Pseudomonas aeruginosa Nucleoside diphosphate kinase (ndk) [Q59636]

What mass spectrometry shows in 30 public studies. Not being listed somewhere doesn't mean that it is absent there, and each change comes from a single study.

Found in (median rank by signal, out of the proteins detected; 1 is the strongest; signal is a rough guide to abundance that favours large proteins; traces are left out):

cultured cells (Pseudomonas aeruginosa with Pseudomonas phage WCHPA-P1) | rank 6 of 3400 (1 study)
cultured cells (Pseudomonas aeruginosa with Pseudomonas phage phiKZ) | rank 44 of 3000 (2 studies, 43 to 44)
cultured cells | rank 64 of 2500 (22 studies, middle half 48 to 130)
intracellular in epithelial cells (Pseudomonas aeruginosa with Homo sapiens) | rank 88 of 4200 (1 study)
pellicle biofilm | rank 82 of 1800 (1 study)

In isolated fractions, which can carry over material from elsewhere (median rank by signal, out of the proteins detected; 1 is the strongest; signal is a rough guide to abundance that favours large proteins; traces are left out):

cultured cells, soluble fraction | rank 11 of 2200 (1 study)
cultured cells, membranes | rank 98 of 3600 (1 study)
cultured cells, extracellular vesicles | rank 130 of 1800 (1 study)

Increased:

Pseudomonas aeruginosa PA14 cultures | GcL lactonase vs inactive SsoPox 5A8 | 1.8-fold (n=4)

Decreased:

Pseudomonas aeruginosa clinical isolate LESB58 grown in cation-adjusted Mueller-Hinton broth | carbenicillin (4 h) vs untreated 4 h control | 1.9-fold (n=4)
Pseudomonas aeruginosa PA14 liquid cultures | 6 h vs 1 h of growth | 2.3-fold (n=4)
Pseudomonas aeruginosa PA14 liquid cultures | 10 h vs 1 h of growth | 2-fold (n=4)

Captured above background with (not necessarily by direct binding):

total lysate of Pseudomonas aeruginosa PAO1 | CyC32yne probe pull-down vs DMSO control pull-down | 3.7-fold (n=3)

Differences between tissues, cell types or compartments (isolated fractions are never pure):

Pseudomonas aeruginosa UCBPP-PA14 cells grown in minimal medium | polyphosphate granule-enriched pellet vs whole cell lysate | quantified only in Whole lysate (n=2)